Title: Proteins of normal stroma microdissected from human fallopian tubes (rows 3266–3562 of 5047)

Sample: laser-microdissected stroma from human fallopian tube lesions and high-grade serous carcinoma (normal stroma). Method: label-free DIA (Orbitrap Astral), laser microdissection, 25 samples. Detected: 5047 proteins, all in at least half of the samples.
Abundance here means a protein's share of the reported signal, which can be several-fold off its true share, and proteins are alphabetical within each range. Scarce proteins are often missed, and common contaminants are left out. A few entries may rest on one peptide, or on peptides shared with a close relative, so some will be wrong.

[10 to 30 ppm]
Iron-sulfur clusters transporter ABCB7, mitochondrial (ABCB7) [O75027]; Angiotensin-converting enzyme (ACE) [P12821]; Acetyl-coenzyme A synthetase 2-like, mitochondrial (ACSS1) [Q9NUB1]; Beta-actin-like protein 2 (ACTBL2) [Q562R1]; ADAMTS-like protein 4 (ADAMTSL4) [Q6UY14]; 2-aminoethanethiol dioxygenase (ADO) [Q96SZ5]; ATPase family gene 2 protein homolog A (AFG2A) [Q8NB90]; 1-acyl-sn-glycerol-3-phosphate acyltransferase gamma (AGPAT3) [Q9NRZ7]; Protein ELYS (AHCTF1) [Q8WYP5]; AMP deaminase 3 (AMPD3) [Q01432]; Amphiphysin (AMPH) [P49418]; Ankyrin repeat and KH domain-containing protein 1 (ANKHD1) [Q8IWZ3]; Serine/threonine-protein phosphatase 6 regulatory ankyrin repeat subunit B (ANKRD44) [Q8N8A2]; DNA dC->dU-editing enzyme APOBEC-3G (APOBEC3G) [Q9HC16].
Rho GTPase-activating protein 25 (ARHGAP25) [P42331]; Rho guanine nucleotide exchange factor 40 (ARHGEF40) [Q8TER5]; Armadillo repeat-containing X-linked protein 3 (ARMCX3) [Q9UH62]; Damage-control phosphatase ARMT1 (ARMT1) [Q9H993]; Autophagy protein 5 (ATG5) [Q9H1Y0]; Bcl-2 homologous antagonist/killer (BAK1) [Q16611]; B-cell receptor-associated protein 29 (BCAP29) [Q9UHQ4]; B-cell lymphoma/leukemia 10 (BCL10) [O95999]; Bcl-2-like protein 13 (BCL2L13) [Q9BXK5]; Bcl-2-related ovarian killer protein (BOK) [Q9UMX3]; BLOC-1-related complex subunit 5 (BORCS5) [Q969J3]; Serine hydrolase BPHL (BPHL) [Q86WA6]; Integrator complex assembly factor BRAT1 (BRAT1) [Q6PJG6]; Protein BUD31 homolog (BUD31) [P41223].
eIF5-mimic protein 1 (BZW2) [Q9Y6E2]; UPF0598 protein C8orf82 (C8orf82) [Q6P1X6]; Caveolin-2 (CAV2) [P51636]; Cadherin-5 (CDH5) [P33151]; Cyclin-dependent kinase 7 (CDK7) [P50613]; Cyclin-dependent kinase 8 (CDK8/CDK19) [P49336]; CUGBP Elav-like family member 1 (CELF1) [Q92879]; Centrosomal protein of 170 kDa (CEP170) [Q5SW79]; Complement factor D (CFD) [P00746]; Charged multivesicular body protein 1a (CHMP1A) [Q9HD42]; H(+)/Cl(-) exchange transporter 7 (CLCN7) [P51798]; CAP-Gly domain-containing linker protein 1 (CLIP1) [P30622]; CAP-Gly domain-containing linker protein 2 (CLIP2) [Q9UDT6]; Putative lipid scramblase CLPTM1 (CLPTM1) [O96005].
ATP-dependent clpX-like chaperone, mitochondrial (CLPX) [O76031]; Collagen alpha-3(V) chain (COL5A3) [P25940]; Collectin-12 (COLEC12) [Q5KU26]; Atypical kinase COQ8A, mitochondrial (COQ8A) [Q8NI60]; Carboxypeptidase N catalytic chain (CPN1) [P15169]; Casein kinase I isoform epsilon (CSNK1E) [P49674]; Chondroitin sulfate proteoglycan 4 (CSPG4) [Q6UVK1]; Cleavage stimulation factor subunit 1 (CSTF1) [Q05048]; CTD nuclear envelope phosphatase 1 (CTDNEP1) [O95476]; CTP synthase 1 (CTPS1) [P17812]; RNA polymerase-associated protein CTR9 homolog (CTR9) [Q6PD62]; Lanosterol 14-alpha demethylase (CYP51A1) [Q16850]; Cysteine-rich and transmembrane domain-containing protein 1 (CYSTM1) [Q9H1C7]; D-2-hydroxyglutarate dehydrogenase, mitochondrial (D2HGDH) [Q8N465].
Disabled homolog 2-interacting protein (DAB2IP) [Q5VWQ8]; Protocadherin-16 (DCHS1) [Q96JQ0]; Triacylglycerol hydrolase DDHD2 (DDHD2) [O94830]; Diacylglycerol kinase alpha (DGKA) [P23743]; Dehydrogenase/reductase SDR family member 7B (DHRS7B) [Q6IAN0]; ATP-dependent DNA/RNA helicase DHX36 (DHX36) [Q9H2U1]; DIS3-like exonuclease 2 (DIS3L2) [Q8IYB7]; DnaJ homolog subfamily B member 6 (DNAJB6) [O75190]; Mitochondrial import inner membrane translocase subunit TIM14 (DNAJC19) [Q96DA6]; DnaJ homolog subfamily C member 7 (DNAJC7) [Q99615]; DnaJ homolog subfamily C member 9 (DNAJC9) [Q8WXX5]; Deoxyribonuclease-2-alpha (DNASE2) [O00115]; Dedicator of cytokinesis protein 8 (DOCK8) [Q8NF50]; Dysbindin (DTNBP1) [Q96EV8].
Dynein light chain 1, cytoplasmic (DYNLL1) [P63167]; Nondiscriminating glutamyl-tRNA synthetase EARS2, mitochondrial (EARS2) [Q5JPH6]; Probable rRNA-processing protein EBP2 (EBNA1BP2) [Q99848]; Protein EFR3 homolog A (EFR3A) [Q14156]; eIF-2-alpha kinase GCN2 (EIF2AK4) [Q9P2K8]; Glutamyl aminopeptidase (ENPEP) [Q07075]; Histone acetyltransferase p300 (EP300) [Q09472]; Soluble lamin-associated protein of 75 kDa (FAM169A) [Q9Y6X4]; Fibulin-2 (FBLN2) [P98095]; F-box/LRR-repeat protein 20 (FBXL20) [Q96IG2]; F-box only protein 22 (FBXO22) [Q8NEZ5]; F-box only protein 7 (FBXO7) [Q9Y3I1]; FYVE, RhoGEF and PH domain-containing protein 3 (FGD3) [Q5JSP0]; FH1/FH2 domain-containing protein 1 (FHOD1) [Q9Y613].
FK506-binding protein 15 (FKBP15) [Q5T1M5]; FK506-binding protein-like (FKBPL) [Q9UIM3]; Ketosamine-3-kinase (FN3KRP) [Q9HA64]; Focadhesin (FOCAD) [Q5VW36]; Frataxin, mitochondrial (FXN) [Q16595]; RNA-binding protein FXR2 (FXR2) [P51116]; Polypeptide N-acetylgalactosaminyltransferase 1 (GALNT1) [Q10472]; Galactose-1-phosphate uridylyltransferase (GALT) [P07902]; Glycine amidinotransferase, mitochondrial (GATM) [P50440]; Gem-associated protein 5 (GEMIN5) [Q8TEQ6]; Elongation factor G, mitochondrial (GFM1) [Q96RP9]; GDP-mannose 4,6 dehydratase (GMDS) [O60547]; Glia maturation factor gamma (GMFG) [O60234]; Guanine nucleotide-binding protein subunit alpha-12 (GNA12) [Q03113].
Golgin subfamily A member 5 (GOLGA5) [Q8TBA6]; Golgin subfamily A member 7 (GOLGA7) [Q7Z5G4]; Golgi phosphoprotein 3-like (GOLPH3L) [Q9H4A5]; Golgi-associated PDZ and coiled-coil motif-containing protein (GOPC) [Q9HD26]; Probable glutathione peroxidase 8 (GPX8) [Q8TED1]; Glutathione S-transferase theta-2B (GSTT2B) [P0CG30]; General transcription factor 3C polypeptide 3 (GTF3C3) [Q9Y5Q9]; GTP-binding protein 1 (GTPBP1) [O00178]; Guanylate cyclase soluble subunit beta-1 (GUCY1B1) [Q02153]; PTB domain-containing engulfment adapter protein 1 (GULP1) [Q9UBP9]; E3 ubiquitin-protein ligase HACE1 (HACE1) [Q8IYU2]; Haloacid dehalogenase-like hydrolase domain-containing 5 (HDHD5) [Q9BXW7]; E3 ubiquitin-protein ligase HECTD1 (HECTD1) [Q9ULT8]; Hypermethylated in cancer 1 protein (HIC1) [Q14526].
Hydroxymethylglutaryl-CoA lyase, mitochondrial (HMGCL) [P35914]; Heme oxygenase 2 (HMOX2) [P30519]; Histone PARylation factor 1 (HPF1) [Q9NWY4]; BLOC-2 complex member HPS6 (HPS6) [Q86YV9]; Protein HTATIP2 (HTATIP2) [Q9BUP3]; 17S U2 SnRNP complex component HTATSF1 (HTATSF1) [O43719]; Voltage-gated hydrogen channel 1 (HVCN1) [Q96D96]; Intercellular adhesion molecule 3 (ICAM3) [P32942]; Isocitrate dehydrogenase [NAD] subunit beta, mitochondrial (IDH3B) [O43837]; Interferon-induced protein with tetratricopeptide repeats 3 (IFIT3) [O14879]; Intraflagellar transport protein 25 homolog (IFT25) [Q9Y547]; Immunoglobulin heavy variable 3-64 (IGHV3-64) [A0A075B6Q5]; Importin-4 (IPO4) [Q8TEX9]; Interferon regulatory factor 2-binding protein 1 (IRF2BP1) [Q8IU81].
Interferon regulatory factor 3 (IRF3) [Q14653]; Insulin receptor substrate 1 (IRS1) [P35568]; Kinesin-like protein KIF2A (KIF2A) [O00139]; Trans-3-hydroxy-L-proline dehydratase (L3HYPDH) [Q96EM0]; Large subunit GTPase 1 homolog (LSG1) [Q9H089]; Leucine zipper protein 1 (LUZP1) [Q86V48]; Lysosomal alpha-mannosidase (MAN2B1) [O00754]; Methyl-CpG-binding domain protein 2 (MBD2) [Q9UBB5]; Methylcrotonoyl-CoA carboxylase subunit alpha, mitochondrial (MCCC1) [Q96RQ3]; Myocyte-specific enhancer factor 2D (MEF2D) [Q14814]; Menin (MEN1) [O00255]; 7SK snRNA methylphosphate capping enzyme (MEPCE) [Q7L2J0]; Melanoma inhibitory activity protein 2 (MIA2) [Q96PC5]; Multiple inositol polyphosphate phosphatase 1 (MINPP1) [Q9UNW1].
Malonyl-CoA decarboxylase, mitochondrial (MLYCD) [O95822]; Adenylyltransferase and sulfurtransferase MOCS3 (MOCS3) [O95396]; ATPase MORC2 (MORC2) [Q9Y6X9]; Myosin phosphatase Rho-interacting protein (MPRIP) [Q6WCQ1]; Methylthioribose-1-phosphate isomerase (MRI1) [Q9BV20]; Large ribosomal subunit protein uL1m (MRPL1) [Q9BYD6]; Large ribosomal subunit protein bL21m (MRPL21) [Q7Z2W9]; Large ribosomal subunit protein uL24m (MRPL24) [Q96A35]; Large ribosomal subunit protein mL45 (MRPL45) [Q9BRJ2]; Small ribosomal subunit protein bS16m (MRPS16) [Q9Y3D3]; Small ribosomal subunit protein bS1m (MRPS28) [Q9Y2Q9]; NADH-ubiquinone oxidoreductase chain 4 (MT-ND4) [P03905]; NADH-ubiquinone oxidoreductase chain 6 (MT-ND6) [P03923]; Unconventional myosin-Ig (MYO1G) [B0I1T2].
Unconventional myosin-IXb (MYO9B) [Q13459]; Mitotic-spindle organizing protein 1 (MZT1) [Q08AG7]; NBAS subunit of NRZ tethering complex (NBAS) [A2RRP1]; Neurocalcin-delta (NCALD) [P61601]; Nuclear distribution protein nudE homolog 1 (NDE1) [Q9NXR1]; Adaptin ear-binding coat-associated protein 1 (NECAP1) [Q8NC96]; Nectin-2 (NECTIN2) [Q92692]; Neudesin (NENF) [Q9UMX5]; Sialidase-2 (NEU2) [Q9Y3R4]; Cysteine desulfurase (NFS1) [Q9Y697]; NFU1 iron-sulfur cluster scaffold homolog, mitochondrial (NFU1) [Q9UMS0]; Protein NipSnap homolog 2 (NIPSNAP2) [O75323]; NLR family member X1 (NLRX1) [Q86UT6]; Nicotinamide/nicotinic acid mononucleotide adenylyltransferase 1 (NMNAT1) [Q9HAN9].
Nicotinamide/nicotinic acid mononucleotide adenylyltransferase 3 (NMNAT3) [Q96T66]; Nucleolar protein 9 (NOP9) [Q86U38]; COUP transcription factor 2 (NR2F2) [P24468]; Nardilysin (NRDC) [O43847]; Cytosolic purine 5'-nucleotidase (NT5C2) [P49902]; Netrin-1 (NTN1) [O95631]; Cytosolic Fe-S cluster assembly factor NUBP2 (NUBP2) [Q9Y5Y2]; Tudor-interacting repair regulator protein (NUDT16L1) [Q9BRJ7]; Inositol polyphosphate 5-phosphatase OCRL (OCRL) [Q01968]; Optineurin (OPTN) [Q96CV9]; Oxysterol-binding protein-related protein 1 (OSBPL1A) [Q9BXW6]; Inactive ubiquitin thioesterase OTULINL (OTULINL) [Q9NUU6]; Prolyl 3-hydroxylase 1 (P3H1) [Q32P28]; Endoplasmic reticulum protein SC65 (P3H4) [Q92791].
PALM2-AKAP2 fusion protein (PALM2AKAP2) [Q9Y2D5]; Pericentriolar material 1 protein (PCM1) [Q15154]; cGMP-dependent 3',5'-cyclic phosphodiesterase (PDE2A) [O00408]; Protein pelota homolog (PELO) [Q9BRX2]; Glycerol-3-phosphate phosphatase (PGP) [A6NDG6]; Polyhomeotic-like protein 2 (PHC2) [Q8IXK0]; Phosphorylase b kinase gamma catalytic chain, liver/testis isoform (PHKG2) [P15735]; Phosphatidylinositol 4-kinase type 2-alpha (PI4K2A) [Q9BTU6]; Phosphatidylinositol 4-phosphate 3-kinase C2 domain-containing subunit alpha (PIK3C2A) [O00443]; Membrane-associated phosphatidylinositol transfer protein 1 (PITPNM1) [O00562]; Plakophilin-4 (PKP4) [Q99569]; 1-phosphatidylinositol 4,5-bisphosphate phosphodiesterase beta-1 (PLCB1) [Q9NQ66]; Pleckstrin homology domain-containing family F member 2 (PLEKHF2) [Q9H8W4]; Pogo transposable element with ZNF domain (POGZ) [Q7Z3K3].
DNA-directed RNA polymerase II subunit RPB7 (POLR2G) [P62487]; Nuclear inhibitor of protein phosphatase 1 (PPP1R8) [Q12972]; Serine/threonine-protein kinase D1 (PRKD1) [Q15139]; Major prion protein (PRNP) [P04156]; Phosphoribosyl pyrophosphate synthase-associated protein 1 (PRPSAP1) [Q14558]; Myeloblastin (PRTN3) [P24158]; Prostamide/prostaglandin F synthase (PRXL2B) [Q8TBF2]; Small ribosomal subunit protein mS39 (PTCD3) [Q96EY7]; Tyrosine-protein phosphatase non-receptor type 13 (PTPN13) [Q12923]; Receptor-type tyrosine-protein phosphatase U (PTPRU) [Q92729]; Uncharacterized protein FLJ45252 (Q6ZSR9); Ras-related protein Rab-3D (RAB3D) [O95716]; Rab3 GTPase-activating protein non-catalytic subunit (RAB3GAP2) [Q9H2M9]; Ras-related protein Rab-4B (RAB4B) [P61018].
Rab GTPase-binding effector protein 1 (RABEP1) [Q15276]; Rab-like protein 2A (RABL2A/RABL2B) [Q9UBK7]; Ras GTPase-activating protein 1 (RASA1) [P20936]; RNA-binding protein 27 (RBM27) [Q9P2N5]; GTP-binding protein REM 1 (REM1) [O75628]; RalBP1-associated Eps domain-containing protein 1 (REPS1) [Q96D71]; Reticulophagy regulator 2 (RETREG2) [Q8NC44]; Reticulophagy regulator 3 (RETREG3) [Q86VR2]; Replication factor C subunit 2 (RFC2) [P35250]; Regulator of microtubule dynamics protein 1 (RMDN1) [Q96DB5]; E3 ubiquitin-protein ligase BRE1A (RNF20) [Q5VTR2]; E3 ubiquitin-protein ligase BRE1B (RNF40) [O75150]; Ribosomal protein S6 kinase alpha-4 (RPS6KA4) [O75676]; Ras-related GTP-binding protein C (RRAGC) [Q9HB90].
Short-chain dehydrogenase/reductase family 9C member 7 (SDR9C7) [Q8NEX9]; Protein transport protein Sec24B (SEC24B) [O95487]; Selenoprotein H (SELENOH) [Q8IZQ5]; Plasminogen activator inhibitor 2 (SERPINB2) [P05120]; Sideroflexin-2 (SFXN2) [Q96NB2]; Sex hormone-binding globulin (SHBG) [P04278]; Shootin-1 (SHTN1) [A0MZ66]; Sialate O-acetylesterase (SIAE) [Q9HAT2]; NAD-dependent protein deacetylase sirtuin-2 (SIRT2) [Q8IXJ6]; Solute carrier family 25 member 36 (SLC25A36) [Q96CQ1]; Solute carrier family 2, facilitated glucose transporter member 1 (SLC2A1) [P11166]; Solute carrier family 67 member A1 (SLC67A1) [Q96BI1]; SWI/SNF-related matrix-associated actin-dependent regulator of chromatin subfamily A member 1 (SMARCA1) [P28370]; Protein-lysine N-trimethyltransferase SMYD5 (SMYD5) [Q6GMV2].
SNARE-associated protein Snapin (SNAPIN) [O95295]; Alpha-synuclein (SNCA) [P37840]; Sorting nexin-4 (SNX4) [O95219]; Sorting nexin-8 (SNX8) [Q9Y5X2]; Spectrin beta chain, non-erythrocytic 2 (SPTBN2) [O15020]; SRSF protein kinase 2 (SRPK2) [P78362]; Sulfiredoxin-1 (SRXN1) [Q9BYN0]; Stromal interaction molecule 1 (STIM1) [Q13586]; Receptor for retinol uptake STRA6 (STRA6) [Q9BX79]; Sulfotransferase 1A1 (SULT1A1) [P50225]; Rho GTPase-activating protein SYDE1 (SYDE1) [Q6ZW31]; Nesprin-2 (SYNE2) [Q8WXH0]; Protein TANC1 (TANC1) [Q9C0D5]; Tapasin-related protein (TAPBPL) [Q9BX59].
Transmembrane anterior posterior transformation protein 1 homolog (TAPT1) [Q6NXT6]; Trichohyalin (TCHH) [Q07283]; Telomeric repeat-binding factor 2-interacting protein 1 (TERF2IP) [Q9NYB0]; Testin (TES) [Q9UGI8]; Transforming growth factor-beta receptor-associated protein 1 (TGFBRAP1) [Q8WUH2]; Threonine synthase-like 1 (THNSL1) [Q8IYQ7]; Cytotoxic granule associated RNA binding protein TIA1 (TIA1) [P31483]; Mitochondrial import inner membrane translocase subunit TIM50 (TIMM50) [Q3ZCQ8]; Transducin-like enhancer protein 1 (TLE1) [Q04724]; Transmembrane protein 214 (TMEM214) [Q6NUQ4]; Transmembrane protein 263 (TMEM263) [Q8WUH6]; Mechanosensitive cation channel TMEM63A (TMEM63A) [O94886]; Transmembrane protein with metallophosphoesterase domain (TMPPE) [Q6ZT21]; Protein O-mannosyl-transferase TMTC3 (TMTC3) [Q6ZXV5].
Transportin-2 (TNPO2) [O14787]; EKC/KEOPS complex subunit TP53RK (TP53RK) [Q96S44]; Trafficking protein particle complex subunit 5 (TRAPPC5) [Q8IUR0]; Trafficking protein particle complex subunit 6B (TRAPPC6B) [Q86SZ2]; E3 ubiquitin-protein ligase TRIM56 (TRIM56) [Q9BRZ2]; E3 ubiquitin-protein ligase TRIM65 (TRIM65) [Q6PJ69]; Multifunctional methyltransferase subunit TRM112-like protein (TRMT112) [Q9UI30]; Transformation/transcription domain-associated protein (TRRAP) [Q9Y4A5]; Pseudouridylate synthase TRUB1 (TRUB1) [Q8WWH5]; Tetratricopeptide repeat protein 38 (TTC38) [Q5R3I4]; Ubiquitin/ISG15-conjugating enzyme E2 L6 (UBE2L6) [O14933]; Uridine-cytidine kinase-like 1 (UCKL1) [Q9NWZ5]; Uridine 5'-monophosphate synthase (UMPS) [P11172]; Ubiquitin carboxyl-terminal hydrolase 24 (USP24) [Q9UPU5].
Ubiquitin carboxyl-terminal hydrolase 40 (USP40) [Q9NVE5]; Small subunit processome component 20 homolog (UTP20) [O75691]; Vacuolar protein sorting-associated protein 33B (VPS33B) [Q9H267]; Vacuolar protein sorting-associated protein 51 homolog (VPS51) [Q9UID3]; Vacuolar protein sorting-associated protein 8 homolog (VPS8) [Q8N3P4]; Vacuolar protein sorting-associated protein VTA1 homolog (VTA1) [Q9NP79]; WD repeat-containing protein 36 (WDR36) [Q8NI36]; WD repeat-containing protein 43 (WDR43) [Q15061]; WD repeat-containing protein 82 (WDR82) [Q6UXN9]; Serine/threonine-protein kinase WNK1 (WNK1) [Q9H4A3]; Pre-mRNA-splicing regulator WTAP (WTAP) [Q15007]; 5'-3' exoribonuclease 1 (XRN1) [Q8IZH2]; Tyrosine--tRNA ligase, mitochondrial (YARS2) [Q9Y2Z4]; Zinc finger CCCH domain-containing protein 15 (ZC3H15) [Q8WU90].
Zinc finger FYVE domain-containing protein 21 (ZFYVE21) [Q9BQ24]; Zinc finger MIZ domain-containing protein 1 (ZMIZ1) [Q9ULJ6]; Zinc finger ZZ-type and EF-hand domain-containing protein 1 (ZZEF1) [O43149].